tuf (Elongation factor Tu), Bacillus subtilis [P33166]

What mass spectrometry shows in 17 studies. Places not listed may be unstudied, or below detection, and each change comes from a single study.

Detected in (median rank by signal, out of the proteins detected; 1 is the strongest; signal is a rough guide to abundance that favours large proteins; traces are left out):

- cultured cells [no. 1 of 1600 (9 studies, middle half 1 to 3)]
- spores [no. 1 of 1500 (2 studies)]
- pellicle biofilm [no. 2 of 2500 (1 study)]
- spores and germinating cells [no. 2 of 1500 (1 study)]
- endospores [no. 35 of 140 (1 study)]

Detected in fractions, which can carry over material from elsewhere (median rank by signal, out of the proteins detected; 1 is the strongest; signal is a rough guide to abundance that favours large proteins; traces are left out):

- cultured cells, soluble fraction [no. 1 of 1700 (1 study)]
- cultured cells, cytosol [no. 2 of 930 (2 studies, 2 to 3)]
- cultured cells, culture medium [no. 13 of 1300 (1 study)]

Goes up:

- 15 min at 54 °C vs before heat shock, wild type, in Bacillus subtilis cultures grown in LB medium at 37 °C: 1.5-fold (n=3)
- ymcA deletion vs wild type, before heat shock, in Bacillus subtilis cultures grown in LB medium at 37 °C: 1.8-fold (n=3)